Arabidopsis thaliana CRD – 12S seed storage protein CRD

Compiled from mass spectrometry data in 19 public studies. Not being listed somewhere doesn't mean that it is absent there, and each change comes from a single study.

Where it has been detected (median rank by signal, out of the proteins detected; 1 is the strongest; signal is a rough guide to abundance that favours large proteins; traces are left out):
seed  no. 12 of 1400 (3 studies, 5 to 12)
dry seed  no. 55 of 2800 (1 study)
seedling  no. 1200 of 4000 (9 studies, middle half 43 to 1500)
leaf  no. 2300 of 3700 (1 study)
whole plant  no. 3600 of 5600 (2 studies, 2700 to 4400)

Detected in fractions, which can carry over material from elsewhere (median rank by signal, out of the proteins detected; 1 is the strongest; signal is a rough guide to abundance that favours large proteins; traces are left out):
seed, polysomes  no. 16 of 5300 (1 study)
seed, monosomes  no. 27 of 6300 (1 study)
seed, heat-stable proteome  no. 38 of 250 (1 study)
germinating seed, heat-stable proteome  no. 59 of 490 (1 study)
seedling, heat-stable proteome  no. 110 of 650 (1 study)

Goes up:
Cvi-0 vs Col-0, imbibed seeds, monosomal fraction [seeds of Arabidopsis thaliana accession Cvi-0 vs seeds of Arabidopsis thaliana accession Col-0]: 5.9-fold (n=3)
Cvi-0 vs Col-0, imbibed seeds, polysomal fraction [seeds of Arabidopsis thaliana accession Cvi-0 vs seeds of Arabidopsis thaliana accession Col-0]: 3.2-fold (n=3)
rof1 rof2 double mutant vs wild type, both at 22 °C [rof1 rof2 double mutant Arabidopsis thaliana seedlings vs wild-type Arabidopsis thaliana seedlings]: 2.9-fold (n=3)

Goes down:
48 h vs 26 h after imbibition [seeds of Arabidopsis thaliana Col-0]: 2.1-fold (n=3)
72 h vs 48 h after imbibition [seeds of Arabidopsis thaliana Col-0]: 2.2-fold (n=3)
24 h white light vs 0 h (etiolated) [whole seedlings of Arabidopsis thaliana Col-0 grown 3 days in the dark]: 2.7-fold (n=3)
72 h white light vs 0 h (etiolated) [whole seedlings of Arabidopsis thaliana Col-0 grown 3 days in the dark]: 4.9-fold (n=3)
heterozygous uS10c deletion vs wild type [3-day-old Arabidopsis thaliana seedlings]: 2.8-fold (n=3)
nitrogen starvation vs control with nitrogen [Arabidopsis thaliana Col-0 plants]: 9-fold (n=4)

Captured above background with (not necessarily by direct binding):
3HA-FBW2 pull-down vs Col-0 control [anti-HA immunoprecipitates from Arabidopsis thaliana seedlings]: quantified only in FBW2 bait (n=4)